## Bos taurus Chloride intracellular channel protein 1 (CLIC1) [Q5E9B7]

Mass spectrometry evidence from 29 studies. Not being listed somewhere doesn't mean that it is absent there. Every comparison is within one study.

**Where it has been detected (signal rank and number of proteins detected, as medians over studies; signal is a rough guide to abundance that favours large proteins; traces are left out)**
- soft palate epithelial cells (Bos taurus with Foot-and-mouth disease virus) | #77 of 2400 (1 study)
- granulosa cells | #110 of 4100 (1 study)
- submandibular gland | #120 of 3100 (1 study)
- peripheral blood lymphocytes | #120 of 1900 (1 study)
- milk somatic cells | #120 of 1500 (1 study)
- blastocyst | #240 of 2200 (2 studies, 61 to 410)
- endometrial epithelial cells | #260 of 1700 (1 study)
- corpus luteum | #280 of 1700 (1 study)
- testis | #480 of 4400 (1 study)
- rumen wall | #180 of 560 (1 study)
- rumen epithelium | #480 of 3000 (1 study)
- blood serum | #200 of 400 (1 study)
- cumulus cells | #480 of 2100 (1 study)
- MDBK cells | #720 of 3100 (1 study)
- MDBK cells (Bos taurus with Caprine alphaherpesvirus 1) | #740 of 3100 (1 study)
- embryo | #660 of 1700 (1 study)
- 4-6 cell embryo | #740 of 1600 (1 study)
- kidney | #1400 of 5200 (1 study)
- oocytes | #560 of 840 (1 study)
- arcuate nucleus | #1400 of 4300 (1 study)
- 8-12 cell embryo | #930 of 1600 (1 study)
- anterior pituitary | #1500 of 3800 (1 study)
- myoblasts | #2400 of 4800 (1 study)

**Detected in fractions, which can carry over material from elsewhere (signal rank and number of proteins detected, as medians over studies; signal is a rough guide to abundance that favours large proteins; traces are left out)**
- uterine fluid, extracellular vesicles | #64 of 1600 (2 studies, 48 to 79)
- seminal plasma, extracellular vesicles | #220 of 1800 (1 study)
- lens cortex, soluble fraction | #160 of 710 (1 study)
- blood serum, filter-retained particles | #210 of 1100 (1 study)
- BL20 cells, extracellular vesicles (Bos taurus with Theileria annulata) | #240 of 810 (1 study)
- lens cortex, insoluble fraction | #310 of 1200 (1 study)
- ovarian medulla, decellularized extracellular matrix | #460 of 2200 (1 study)
- oviduct, decellularized extracellular matrix | #640 of 2500 (1 study)

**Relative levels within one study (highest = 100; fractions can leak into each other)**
- blastocyst 100, 4-6 cell embryo 39, 8-12 cell embryo 28
- ovarian medulla decellularized extracellular matrix 100, oviduct decellularized extracellular matrix 66, ovarian cortex decellularized extracellular matrix 59, endometrium decellularized extracellular matrix 39

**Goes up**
- blastocyst vs 8-12 cell stage [pools of 4 in vivo-developed embryos from Holstein donor cows]: 3.4x (n=4)
- heat inactivation after EV depletion vs no heat inactivation [small extracellular vesicles isolated by ultracentrifugation from foetal bovine serum]: 2.7x (n=3)
- heat inactivation after EV depletion vs heat inactivation before EV depletion [small extracellular vesicles isolated by ultracentrifugation from foetal bovine serum]: 1.6x (n=3)

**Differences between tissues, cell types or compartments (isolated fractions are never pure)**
- endometrium vs oviduct [Bos taurus decellularized extracellular matrix]: 1.7x lower (n=10)
- outer cortex region 1 vs outer cortex region 2 [insoluble fraction of lens cortex fiber cells from bovine lenses]: 2.3x higher (n=4)
- outer cortex region 1 vs outer cortex region 2 [soluble fraction of lens cortex fiber cells from bovine lenses]: 1.9x higher (n=4)
- ovarian cortex vs ovarian medulla [Bos taurus decellularized extracellular matrix]: 1.7x lower (n=10)